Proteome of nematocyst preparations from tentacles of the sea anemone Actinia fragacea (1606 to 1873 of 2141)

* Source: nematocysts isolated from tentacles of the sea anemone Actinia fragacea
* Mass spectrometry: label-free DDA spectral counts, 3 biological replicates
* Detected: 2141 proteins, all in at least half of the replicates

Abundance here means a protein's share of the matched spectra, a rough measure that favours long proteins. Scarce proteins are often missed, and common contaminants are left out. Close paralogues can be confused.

* LOC116293457 – dihydrofolate reductase [A0A6P8HK35] — 0.012%, found in 2 of 3
* LOC116307610 – Uncharacterized protein LOC116307610 [A0A6P8J2C6] — 0.012%, found in 2 of 3
* LOC116299613 – Dihydropteridine reductase [A0A6P8I7Z2] — 0.012%, found in 2 of 3
* LOC116294018 – Actin, cytoplasmic-like [A0A6P8HXS0] — 0.012%, found in 2 of 3
* LOC116287937 – Receptor-type tyrosine-protein phosphatase delta-like [A0A6P8H289] — 0.012%, found in 2 of 3
* LOC116289870 – Coactosin-like protein [A0A6P8HC14] — 0.012%, found in 2 of 3
* LOC116296524 – EF-hand domain-containing protein D2-like [A0A6P8HVH6] — 0.012%, found in 2 of 3
* LOC116295505 – Cytochrome b-c1 complex subunit 6, mitochondrial-like [A0A6P8HS37] — 0.012%, found in 2 of 3
* LOC116288769 – protein-ribulosamine 3-kinase [A0A6P8H884] — 0.012%, found in 2 of 3
* LOC116306963 – Septin [A0A6P8IZJ3] — 0.012%, found in 2 of 3
* LOC116293091 – Hypoxia up-regulated protein 1 [A0A6P8HUR4] — 0.012%, found in 2 of 3
* LOC116306146 – Peroxiredoxin-5 [A0A6P8J1R1] — 0.012%, found in 2 of 3
* LOC116304513 – Bifunctional arginine demethylase and lysyl-hydroxylase psr-1-like [A0A6P8ISG0] — 0.012%, found in 2 of 3
* LOC116294630 – Late histone H1-like [A0A6P8HP23] — 0.012%, found in 2 of 3
* LOC116296416 – Phosphatidylinositol-3-phosphatase SAC1 [A0A6P8HY43] — 0.011%, found in 2 of 3
* LOC116296478 – Ophiophagus venom factor-like [A0A6P8HVC8] — 0.011%, found in 2 of 3
* LOC116289174 – Exosome RNA helicase MTR4 [A0A6P8HH67] — 0.011%, found in 2 of 3
* LOC116287162 – SWI/SNF complex subunit SMARCC2-like [A0A6P8H2M2] — 0.011%, found in 2 of 3
* LOC116304598 – Short-chain collagen C4-like [A0A6P8ISP9] — 0.011%, found in 2 of 3
* LOC116304716 – Uncharacterized protein LOC116304716 [A0A6P8ITL4] — 0.011%, found in 2 of 3
* LOC116287800 – Sister chromatid cohesion protein PDS5 homolog A-like isoform X1 [A0A6P8H471] — 0.011%, found in 2 of 3
* LOC116291461 – Aminoacyl tRNA synthase complex-interacting multifunctional protein 2-like [A0A6P8HPA5] — 0.011%, found in 2 of 3
* LOC116287120 – Uncharacterized protein LOC116287120 isoform X1 [A0A6P8HAU2] — 0.011%, found in 2 of 3
* LOC116286309 – Cell division cycle 5-related protein [A0A6P8H7D8] — 0.011%, found in 2 of 3
* LOC116300779 – Uncharacterized protein LOC116300779 isoform X1 [A0A6P8IFP2] — 0.011%, found in 2 of 3
* LOC116294578 – CCR4-NOT transcription complex subunit 1 [A0A6P8HR61] — 0.011%, found in 2 of 3
* LOC116305684 – Transmembrane emp24 domain-containing protein 7-like [A0A6P8IZZ2] — 0.011%, found in 2 of 3
* LOC116287487 – Uncharacterized protein LOC116287487 isoform X1 [A0A6P8H3J9] — 0.011%, found in 2 of 3
* LOC116292049 – Uncharacterized protein LOC116292049 [A0A6P8HR37] — 0.011%, found in 2 of 3
* LOC116294100 – Uncharacterized protein LOC116294100 [A0A6P8HY04] — 0.011%, found in 2 of 3
* LOC116307683 – Voltage-dependent calcium channel subunit alpha-2/delta-3-like isoform X1 [A0A6P8JAI6] — 0.011%, found in 2 of 3
* LOC116305317 – Kelch-like protein diablo [A0A6P8IZ42] — 0.011%, found in 2 of 3
* LOC116290936 – Ran-binding protein 3-like isoform X1 [A0A6P8HMP9] — 0.011%, found in 2 of 3
* LOC116295972 – hydroxymethylbilane synthase [A0A6P8HTS0] — 0.011%, found in 2 of 3
* LOC116305525 – Protein SET-like [A0A6P8IW64] — 0.011%, found in 2 of 3
* LOC116297341 – Spermatogenesis-associated protein 6-like [A0A6P8I8K9] — 0.011%, found in 2 of 3
* LOC116304666 – Protein phosphatase 1 regulatory subunit 7-like [A0A6P8IW43] — 0.011%, found in 2 of 3
* LOC116292289 – Golgi-specific brefeldin A-resistance guanine nucleotide exchange factor 1-like [A0A6P8HRV2] — 0.011%, found in 2 of 3
* LOC116291104 – Keratinocyte proline-rich protein-like isoform X1 [A0A6P8HGJ1] — 0.011%, found in 2 of 3
* LOC116293430 – Carnitine O-palmitoyltransferase 1, liver isoform-like [A0A6P8HLT8] — 0.01%, found in 2 of 3
* LOC116292210 – Clathrin interactor 1-like isoform X1 [A0A6P8HFZ9] — 0.01%, found in 2 of 3
* LOC116293296 – Arsenite methyltransferase [A0A6P8HJL2] — 0.01%, found in 2 of 3
* LOC116287554 – Protein sel-1 homolog 1-like [A0A6P8H3A7] — 0.01%, found in 2 of 3
* LOC116286315 – Double-stranded RNA-specific adenosine deaminase-like [A0A6P8GWM2] — 0.01%, found in 2 of 3
* LOC116291109 – Metastasis-associated protein MTA3-like isoform X1 [A0A6P8HGJ9] — 0.01%, found in 2 of 3
* LOC116303202 – Uncharacterized protein LOC116303202 [A0A6P8INZ5] — 0.01%, found in 2 of 3
* LOC116293639 – Fatty acid synthase [A0A6P8HWC5] — 0.01%, found in 2 of 3
* LOC116298017 – Serine/arginine-rich splicing factor RS2Z33-like [A0A6P8I310] — 0.01%, found in 2 of 3
* LOC116302810 – COMM domain-containing protein 9-like [A0A6P8ING5] — 0.01%, found in 2 of 3
* LOC116302459 – Lysine-specific histone demethylase [A0A6P8ILW4] — 0.01%, found in 2 of 3
* LOC116303581 – Mucin-like protein [A0A6P8IQ32] — 0.01%, found in 2 of 3
* LOC116287481 – Uncharacterized protein LOC116287481 [A0A6P8H335] — 0.01%, found in 2 of 3
* LOC116308795 – Insulin-degrading enzyme [A0A6P8J619] — 0.01%, found in 2 of 3
* LOC116304709 – Uncharacterized protein LOC116304709 [A0A6P8ITK5] — 0.01%, found in 2 of 3
* LOC116308633 – D-amino-acid oxidase-like [A0A6P8JBA3] — 0.01%, found in 2 of 3
* LOC116302933 – Small ubiquitin-related modifier [A0A6P8IMG7] — 0.01%
* LOC116308067 – 18 kDa Sin3-associated polypeptide [A0A6P8J3V7] — 0.01%
* LOC116303051 – Thioredoxin-like protein 1 [A0A6P8ING2] — 0.01%
* LOC116299072 – Heat shock factor-binding protein 1 [A0A6P8ICN9] — 0.01%
* LOC116287116 – Cell wall protein PRY3-like isoform X1 [A0A6P8HAT5] — 0.01%
* LOC116308395 – E3 UFM1-protein ligase 1 homolog [A0A6P8J4U1] — 0.01%
* LOC116307841 – Purple acid phosphatase [A0A6P8J307] — 0.01%
* LOC116302787 – UPF0587 protein v1g245604-like [A0A6P8INC1] — 0.01%
* LOC116301041 – 60S ribosomal protein L44 [A0A6P8IGP8] — 0.01%
* LOC116290707 – Short-chain collagen C4-like [A0A6P8HM03] — 0.01%
* LOC116306941 – Group XV phospholipase A2-like [A0A6P8J4M4] — 0.01%
* LOC116288826 – Uncharacterized protein LOC116288826 [A0A6P8H7R8] — 0.01%
* LOC116302774 – BRISC and BRCA1-A complex member 1 [A0A6P8IMD6] — 0.01%
* LOC116293441 – AP-3 complex subunit sigma-1-like [A0A6P8HVQ7] — 0.01%
* LOC116290785 – DENN domain-containing protein 3-like isoform X1 [A0A6P8HFH6] — 0.01%
* LOC116302590 – U5 small nuclear ribonucleoprotein 40 kDa protein [A0A6P8IN37] — 0.01%
* LOC116291885 – carbonic anhydrase [A0A6P8HEW8] — 0.01%
* LOC116305597 – Uncharacterized protein LOC116305597 [A0A6P8IWC7] — 0.01%
* LOC116294872 – Deaminated glutathione amidase-like [A0A6P8I0L1] — 0.01%
* LOC116305663 – Calmodulin-like [A0A6P8IVY9] — 0.01%
* LOC116295534 – Cyclic GMP-AMP synthase-like [A0A6P8I2W2] — 0.01%
* LOC116299513 – V-type proton ATPase subunit F-like [A0A6P8IA46] — 0.01%
* LOC116289590 – HECT-type E3 ubiquitin transferase [A0A6P8HIJ1] — 0.01%
* LOC116306039 – Calcium/calmodulin-dependent protein kinase type IV [A0A6P8IWZ9] — 0.01%
* LOC116294862 – Signal peptidase complex subunit 2 [A0A6P8I0J7] — 0.01%
* LOC116298689 – E3 ubiquitin-protein ligase UBR4-like isoform X1 [A0A6P8IBW8] — 0.01%
* LOC116300449 – Tripartite motif-containing protein 3-like [A0A6P8IEE5] — 0.01%
* LOC116301305 – Store-operated calcium entry-associated regulatory factor [A0A6P8IHF4] — 0.01%
* LOC116287953 – Phospholipase D3-like [A0A6P8H4Z5] — 0.01%
* LOC116301455 – Transmembrane protein 43-like [A0A6P8IIM9] — 0.01%
* LOC116301877 – Bifunctional 3'-phosphoadenosine 5'-phosphosulfate synthase-like [A0A6P8IJ58] — 0.01%
* LOC116303579 – Dehydrogenase/reductase SDR family member 7-like isoform X2 [A0A6P8IPM7] — 0.01%
* LOC116299667 – Cell wall protein IFF6-like [A0A6P8IAK3] — 0.01%
* LOC116298806 – Sorting nexin-17 [A0A6P8I5L6] — 0.01%
* LOC116292316 – ADAM 17-like protease isoform X1 [A0A6P8HGC5] — 0.01%
* LOC116308772 – ADAM10 endopeptidase [A0A6P8J5X0] — 0.01%
* LOC116290638 – Transmembrane 9 superfamily member [A0A6P8HLT7] — 0.01%
* LOC116291659 – COP9 signalosome complex subunit 6 [A0A6P8HPW2] — 0.01%
* LOC116300962 – Uncharacterized protein LOC116300962 [A0A6P8IGE0] — 0.01%
* LOC116287981 – Uncharacterized protein LOC116287981 [A0A6P8H2D4] — 0.01%
* LOC116300722 – Thioredoxin domain-containing protein 5-like [A0A6P8IFN5] — 0.01%
* LOC116304002 – GMP reductase [A0A6P8ITJ0] — 0.01%
* LOC116296755 – Pre-mRNA-splicing factor RBM22 [A0A6P8I6M4] — 0.01%
* LOC116296526 – Uncharacterized protein LOC116296526 [A0A6P8I5Z4] — 0.01%
* LOC116304231 – T-complex protein 11-like protein 1 [A0A6P8IUB7] — 0.01%
* LOC116297774 – Uncharacterized protein LOC116297774 [A0A6P8I9T8] — 0.01%
* LOC116288334 – Tyrosine aminotransferase [A0A6P8H657] — 0.01%
* LOC116298119 – Short-chain collagen C4-like [A0A6P8IAS2] — 0.01%
* LOC116286980 – Tetraketide alpha-pyrone reductase 1-like [A0A6P8H9M2] — 0.01%
* LOC116304388 – Inosine-uridine preferring nucleoside hydrolase-like [A0A6P8ISL4] — 0.01%
* LOC116298163 – Short-chain dehydrogenase/reductase 3 [A0A6P8I4L1] — 0.01%
* LOC116305116 – Tudor domain-containing protein 7-like isoform X1 [A0A6P8IY85] — 0.01%
* LOC116294290 – von Willebrand factor A domain-containing protein 7-like [A0A6P8HRI4] — 0.01%
* LOC116290383 – Bcl-2 homologous antagonist/killer [A0A6P8HDY9] — 0.01%
* LOC116305658 – NAD-dependent protein deacetylase sirtuin-2-like [A0A6P8J0R2] — 0.01%
* LOC116308110 – Ribose-phosphate pyrophosphokinase 4-like [A0A6P8J9A0] — 0.01%
* LOC116299199 – Gelsolin-like protein 1 [A0A6P8I8X3] — 0.01%
* LOC116288368 – Uncharacterized protein LOC116288368 [A0A6P8HEE9] — 0.01%
* LOC116295631 – receptor protein-tyrosine kinase [A0A6P8HVH2] — 0.01%
* LOC116289302 – Kinesin-like protein 6 [A0A6P8HHG7] — 0.01%
* LOC116296875 – Developmentally-regulated GTP-binding protein 1-like isoform X1 [A0A6P8HZJ7] — 0.01%
* LOC116290890 – Splicing factor 3B subunit 4 [A0A6P8HBS8] — 0.01%
* LOC116306573 – Uncharacterized protein LOC116306573 [A0A6P8J3B7] — 0.01%
* LOC116289304 – Uncharacterized protein LOC116289304 [A0A6P8H6N1] — 0.01%
* LOC116290429 – Allantoate amidinohydrolase [A0A6P8HCI4] — 0.01%
* LOC116289591 – alpha-L-fucosidase [A0A6P8HA12] — 0.01%
* LOC116291892 – Uncharacterized protein LOC116291892 isoform X2 [A0A6P8HJE1] — 0.01%
* LOC116288088 – Cysteine and glycine-rich protein 2-like [A0A6P8HDN9] — 0.01%
* LOC116298906 – Peflin [A0A6P8I7V8] — 0.01%
* LOC116308103 – Protein/nucleic acid deglycase DJ-1-like [A0A6P8J3W3] — 0.01%
* LOC116306084 – Myosin-2 essential light chain-like [A0A6P8IXX1] — 0.01%
* LOC116297285 – Cell cycle control protein 50A-like isoform X1 [A0A6P8I0U1] — 0.01%
* LOC116292709 – protein kinase C [A0A6P8HJA4] — 0.01%
* LOC116301038 – Tubby-like protein [A0A6P8IGP4] — 0.01%
* LOC116293094 – Aminoacyl tRNA synthase complex-interacting multifunctional protein 1-like [A0A6P8HMZ3] — 0.01%
* LOC116292594 – Ragulator complex protein LAMTOR1 [A0A6P8HHC1] — 0.01%
* LOC116308920 – Transient receptor potential cation channel subfamily A member 1-like [A0A6P8J5B5] — 0.01%
* LOC116287483 – Steroid 21-hydroxylase [A0A6P8H3J2] — 0.01%
* LOC116297720 – Caspase-8 [A0A6P8I241] — 0.01%, found in 2 of 3
* LOC116299621 – Exocyst complex component 5 [A0A6P8I6D6] — 0.01%, found in 2 of 3
* LOC116306876 – Hematopoietic prostaglandin D synthase-like [A0A6P8J6B4] — 0.01%, found in 2 of 3
* LOC116293059 – PDZ domain-containing protein GIPC1-like [A0A6P8HKH9] — 0.01%, found in 2 of 3
* LOC116299231 – Exportin-1 [A0A6P8I9B7] — 0.01%, found in 2 of 3
* LOC116294609 – Homer protein homolog 2-like isoform X1 [A0A6P8HSD5] — 0.01%, found in 2 of 3
* LOC116299809 – Ubiquitin-like modifier-activating enzyme 5 [A0A6P8I8J4] — 0.0099%, found in 2 of 3
* LOC116288117 – Mannose-1-phosphate guanyltransferase alpha-B-like [A0A6P8H5H4] — 0.0099%, found in 2 of 3
* LOC116306361 – Dehydrogenase/reductase SDR family member 7-like [A0A6P8J2H5] — 0.0099%, found in 2 of 3
* LOC116286237 – Probable 2-oxoglutarate dehydrogenase E1 component DHKTD1, mitochondrial [A0A6P8H766] — 0.0099%, found in 2 of 3
* LOC116303395 – Plasminogen receptor (KT)-like [A0A6P8IP17] — 0.0099%, found in 2 of 3
* LOC116302658 – Protein RER1 [A0A6P8IM43] — 0.0099%, found in 2 of 3
* LOC116287272 – Minor histocompatibility antigen H13-like isoform X1 [A0A6P8H2Y0] — 0.0099%, found in 2 of 3
* LOC116307557 – DNA replication licensing factor MCM2 [A0A6P8J2B7] — 0.0099%, found in 2 of 3
* LOC116294673 – Vacuolar protein-sorting-associated protein 25 [A0A6P8HZS5] — 0.0099%, found in 2 of 3
* LOC116301423 – Copine-8-like isoform X1 [A0A6P8IHQ0] — 0.0099%, found in 2 of 3
* LOC116304264 – NHP2-like protein 1 [A0A6P8IUJ9] — 0.0099%, found in 2 of 3
* LOC116301336 – Sorting nexin-4-like [A0A6P8II71] — 0.0099%, found in 2 of 3
* LOC116286492 – 3-hydroxyacyl-CoA dehydrogenase [A0A6P8H8X9] — 0.0099%, found in 2 of 3
* LOC116306683 – Serine/arginine-rich splicing factor 3-like isoform X1 [A0A6P8IZI6] — 0.0099%, found in 2 of 3
* LOC116286728 – D-lactate dehydrogenase (cytochrome) [A0A6P8GY31] — 0.0099%, found in 2 of 3
* LOC116287788 – sphinganine-1-phosphate aldolase [A0A6P8H4J0] — 0.0099%, found in 2 of 3
* LOC116289257 – GMP synthase (glutamine-hydrolyzing) [A0A6P8HHD2] — 0.0099%, found in 2 of 3
* LOC116293401 – Malignant fibrous histiocytoma-amplified sequence 1 homolog isoform X1 [A0A6P8HLQ8] — 0.0099%, found in 2 of 3
* LOC116293609 – Serine/arginine-rich splicing factor 6-like [A0A6P8HMH8] — 0.0099%, found in 2 of 3
* LOC116296407 – Tubulin beta chain [A0A6P8I6E9] — 0.0099%, found in 2 of 3
* LOC116295499 – H/ACA ribonucleoprotein complex subunit CBF5-like [A0A6P8HUY7] — 0.0099%, found in 2 of 3
* LOC116296624 – NADH dehydrogenase [ubiquinone] 1 alpha subcomplex subunit 8 [A0A6P8HVU3] — 0.0099%, found in 2 of 3
* LOC116303480 – Tyrosine-protein kinase [A0A6P8IPD1] — 0.0099%, found in 2 of 3
* LOC116299610 – Ficolin-2-like [A0A6P8IEA9] — 0.0099%, found in 2 of 3
* LOC116304074 – Splicing factor U2AF subunit [A0A6P8IR46] — 0.0099%, found in 2 of 3
* LOC116296194 – Uncharacterized protein LOC116296194 [A0A6P8HUF2] — 0.0099%, found in 2 of 3
* LOC116299855 – Polyhomeotic-like protein 2 [A0A6P8IEM9] — 0.0099%, found in 2 of 3
* LOC116307713 – COMM domain-containing protein 5 [A0A6P8J2S8] — 0.0099%, found in 2 of 3
* LOC116289514 – Uncharacterized protein LOC116289514 [A0A6P8HIC5] — 0.0099%
* LOC116305095 – Transmembrane protein 214-A-like [A0A6P8IUR7] — 0.0099%
* LOC116307124 – Myotrophin-like [A0A6P8J7R4] — 0.0099%
* LOC116289813 – 15-hydroxyprostaglandin dehydrogenase [A0A6P8H836] — 0.0099%
* LOC116307209 – Ropporin-1-like protein [A0A6P8J159] — 0.0099%
* LOC116298758 – Gamma-soluble NSF attachment protein [A0A6P8IBZ8] — 0.0099%
* LOC116286842 – Uncharacterized protein LOC116286842 [A0A6P8GYK1] — 0.0099%
* LOC116286463 – V-type proton ATPase subunit H [A0A6P8H7X7] — 0.0099%
* LOC116301606 – Protein kinase C [A0A6P8IIC2] — 0.0099%
* LOC116307476 – RING-type E3 ubiquitin transferase [A0A6P8J6U5] — 0.0099%
* LOC116290744 – Mitochondrial carrier homolog 2-like [A0A6P8HDF0] — 0.0099%
* LOC116301747 – ZP domain-containing protein-like isoform X1 [A0A6P8IIX6] — 0.0099%
* LOC116307454 – Syntaxin-8-like isoform X1 [A0A6P8J6R0] — 0.0099%
* LOC116291402 – Uncharacterized protein LOC116291402 [A0A6P8HP75] — 0.0099%
* LOC116297631 – Cysteine-rich protein 2-like [A0A6P8I2K4] — 0.0099%
* LOC116308388 – Kinesin-like protein KIF16B [A0A6P8J3R7] — 0.0099%
* LOC116308260 – Vesicle-trafficking protein SEC22b [A0A6P8JDB1] — 0.0099%
* LOC116301774 – Vacuolar protein sorting-associated protein 45 [A0A6P8IIY3] — 0.0099%
* LOC116288082 – Uncharacterized protein LOC116288082 [A0A6P8H5D8] — 0.0099%
* LOC116288302 – Uncharacterized protein LOC116288302 [A0A6P8HED8] — 0.0099%
* LOC116290028 – 1-phosphatidylinositol-5-phosphate 4-kinase [A0A6P8H8V7] — 0.0099%
* LOC116305568 – Nuclear receptor coactivator 5-like [A0A6P8IVQ4] — 0.0099%
* LOC116289435 – Phosphoinositide 3-kinase adapter protein 1-like [A0A6P8HI31] — 0.0099%
* LOC116293398 – Tubulin gamma chain [A0A6P8HNS0] — 0.0099%
* LOC116295275 – Regulator of chromosome condensation-like [A0A6P8HUH7] — 0.0099%
* LOC116307628 – Signal recognition particle 54 kDa protein [A0A6P8JAB2] — 0.0099%
* LOC116290473 – Palmitoyl-protein thioesterase 1 [A0A6P8HL07] — 0.0099%
* LOC116295502 – Uncharacterized protein LOC116295502 [A0A6P8HV56] — 0.0099%
* LOC116302302 – Katanin p60 ATPase-containing subunit A1 [A0A6P8IKH1] — 0.0099%
* LOC116294415 – Phosphofurin acidic cluster sorting protein 2-like [A0A6P8HYY0] — 0.0099%
* LOC116308426 – Protein farnesyltransferase/geranylgeranyltransferase type-1 subunit alpha [A0A6P8J3W0] — 0.0099%
* LOC116299744 – Protein wntless homolog [A0A6P8IAS8] — 0.0099%
* LOC116296075 – Ubiquitin-fold modifier 1 [A0A6P8HU23] — 0.0099%
* LOC116295436 – Beta,beta-carotene 9',10'-oxygenase-like [A0A6P8HRU3] — 0.0099%
* LOC116304715 – Uncharacterized protein LOC116304715 [A0A6P8IW75] — 0.0099%
* LOC116303967 – Enoyl-CoA delta isomerase 2, mitochondrial-like [A0A6P8IT68] — 0.0099%
* LOC116303250 – Protein kinase C [A0A6P8INK0] — 0.0099%
* LOC116302301 – Phospholipase A2 [A0A6P8IKW3] — 0.0099%
* LOC116299584 – Mammalian ependymin-related protein 1-like [A0A6P8IE97] — 0.0099%
* LOC116299322 – Eukaryotic translation initiation factor 4B-like isoform X1 [A0A6P8I5I8] — 0.0099%
* LOC116304407 – Uncharacterized protein LOC116304407 isoform X1 [A0A6P8IS51] — 0.0099%
* LOC116303322 – Uncharacterized protein LOC116303322 [A0A6P8IPC8] — 0.0099%
* LOC116288898 – Nuclear pore complex protein Nup205-like [A0A6P8H800] — 0.0099%
* LOC116294718 – Syntaxin-7 [A0A6P8HSN2] — 0.0099%
* LOC116299336 – Uncharacterized protein LOC116299336 [A0A6P8I9C2] — 0.0099%
* LOC116307828 – Coadhesin-like isoform X1 [A0A6P8J241] — 0.0099%
* LOC116300376 – Protein arginine N-methyltransferase 5 [A0A6P8IC82] — 0.0099%
* LOC116291920 – U6 snRNA-associated Sm-like protein LSm4 [A0A6P8HQR7] — 0.0099%
* LOC116297740 – Probable quinone oxidoreductase [A0A6P8HZU0] — 0.0099%
* LOC116299499 – Tether containing UBX domain for GLUT4-like [A0A6P8IA33] — 0.0099%
* LOC116308082 – Eukaryotic translation initiation factor 4H [A0A6P8J947] — 0.0099%
* LOC116297492 – Synembryn-A-like [A0A6P8I1D7] — 0.0099%
* LOC116296727 – Uncharacterized protein LOC116296727 isoform X1 [A0A6P8HZE4] — 0.0099%
* LOC116302293 – CAAX prenyl protease [A0A6P8IKY4] — 0.0099%
* LOC116288756 – Golgi reassembly-stacking protein 2-like [A0A6P8H7J2] — 0.0099%
* LOC116302819 – Zinc finger FYVE domain-containing protein 21-like [A0A6P8IMJ7] — 0.0099%
* LOC116307373 – Synaptobrevin homolog YKT6-like [A0A6P8J6D8] — 0.0099%
* LOC116304256 – Vacuolar protein sorting-associated protein VTA1 homolog [A0A6P8IUH1] — 0.0099%
* LOC116305329 – Pyrroline-5-carboxylate reductase [A0A6P8IUV2] — 0.0099%
* LOC116306207 – Metalloendopeptidase [A0A6P8J3F8] — 0.0099%
* LOC116305462 – Cytochrome P450 3A4-like isoform X1 [A0A6P8IVU7] — 0.0099%
* LOC116298811 – Tetratricopeptide repeat protein 38 [A0A6P8I7E4] — 0.0099%, found in 2 of 3
* LOC116290823 – non-specific serine/threonine protein kinase [A0A6P8HDN0] — 0.0099%, found in 2 of 3
* LOC116292839 – Histone H2B [A0A6P8HJQ1] — 0.0099%, found in 2 of 3
* LOC116298613 – Uricase [A0A6P8I6M1] — 0.0099%, found in 2 of 3
* LOC116297538 – Dynein axonemal light chain 1 [A0A6P8I1M7] — 0.0099%, found in 2 of 3
* LOC116305012 – Golgin subfamily B member 1-like isoform X1 [A0A6P8IUF8] — 0.0099%, found in 2 of 3
* LOC116291951 – ABC transporter B family member 1-like [A0A6P8HGS3] — 0.0099%, found in 2 of 3
* LOC116302381 – Trichohyalin-like isoform X1 [A0A6P8IMA5] — 0.0099%, found in 2 of 3
* LOC116299375 – NADH-cytochrome b5 reductase [A0A6P8IDZ8] — 0.0099%, found in 2 of 3
* LOC116299229 – RNA helicase [A0A6P8I590] — 0.0099%, found in 2 of 3
* LOC116295483 – PTB domain-containing engulfment adapter protein 1-like [A0A6P8HV28] — 0.0099%, found in 2 of 3
* LOC116289097 – Kinesin-like protein 6 [A0A6P8H8L1] — 0.0099%, found in 2 of 3
* LOC116302125 – Eukaryotic translation initiation factor 2 subunit 2 [A0A6P8IKC1] — 0.0099%, found in 2 of 3
* LOC116286863 – Sarcoplasmic reticulum histidine-rich calcium-binding protein-like [A0A6P8H0V3] — 0.0099%, found in 2 of 3
* LOC116308367 – Epidermal growth factor receptor substrate 15-like 1 isoform X1 [A0A6P8J4M2] — 0.0099%, found in 2 of 3
* LOC116305785 – non-specific serine/threonine protein kinase [A0A6P8IX08] — 0.0099%, found in 2 of 3
* LOC116298972 – Voltage-dependent L-type calcium channel subunit beta-1-like isoform X1 [A0A6P8I842] — 0.0095%, found in 2 of 3
* LOC116302028 – Gamma-aminobutyric acid receptor subunit beta [A0A6P8IJV7] — 0.0095%, found in 2 of 3
* LOC116291650 – Sodium/potassium-transporting ATPase subunit beta-1-like [A0A6P8HFV6] — 0.0095%, found in 2 of 3
* LOC116299173 – Cholesterol side-chain cleavage enzyme, mitochondrial [A0A6P8I8V3] — 0.0095%, found in 2 of 3
* LOC116303326 – Citrate transport protein [A0A6P8IQL3] — 0.0095%, found in 2 of 3
* LOC116303339 – NADPH--cytochrome P450 reductase [A0A6P8IPB5] — 0.0095%, found in 2 of 3
* LOC116288713 – Uncharacterized protein LOC116288713 [A0A6P8H7G0] — 0.0095%, found in 2 of 3
* LOC116296596 – NADH dehydrogenase [ubiquinone] 1 beta subcomplex subunit 9 [A0A6P8HYX0] — 0.0095%, found in 2 of 3
* LOC116308678 – Guanylate-binding protein 4-like [A0A6P8JBE5] — 0.0095%, found in 2 of 3
* LOC116299530 – Fatty acid synthase [A0A6P8IA68] — 0.0095%, found in 2 of 3
* LOC116308740 – Uncharacterized protein LOC116308740 [A0A6P8JFH8] — 0.0095%, found in 2 of 3
* LOC116297779 – Ubiquitin-like protein 4A [A0A6P8HZY1] — 0.0095%, found in 2 of 3
* LOC116293896 – Uncharacterized protein LOC116293896 [A0A6P8HQ79] — 0.0095%, found in 2 of 3
* LOC116287340 – Cholinesterase 2-like [A0A6P8HBK9] — 0.0095%, found in 2 of 3
* LOC116296656 – Uncharacterized protein LOC116296656 [A0A6P8I6C6] — 0.0095%, found in 2 of 3
* LOC116305706 – Protocadherin-like protein [A0A6P8J133] — 0.0095%, found in 2 of 3
* LOC116294833 – Uroporphyrinogen decarboxylase [A0A6P8HPR4] — 0.0095%, found in 2 of 3
* LOC116295044 – Actin, cytoplasmic 1-like [A0A6P8I139] — 0.0095%, found in 2 of 3
* LOC116288799 – Short-chain specific acyl-CoA dehydrogenase, mitochondrial [A0A6P8H554] — 0.0095%, found in 2 of 3
* LOC116300354 – beta-N-acetylhexosaminidase [A0A6P8IC66] — 0.0095%, found in 2 of 3
* LOC116298536 – E2 ubiquitin-conjugating enzyme [A0A6P8IBK8] — 0.0095%, found in 2 of 3
* LOC116292892 – Glycine-rich RNA-binding protein 10-like [A0A6P8HU01] — 0.0095%, found in 2 of 3
* LOC116298327 – Uncharacterized protein LOC116298327 [A0A6P8ICA5] — 0.0095%, found in 2 of 3
* LOC116286925 – NECAP-like protein CG9132 [A0A6P8HA62] — 0.0095%, found in 2 of 3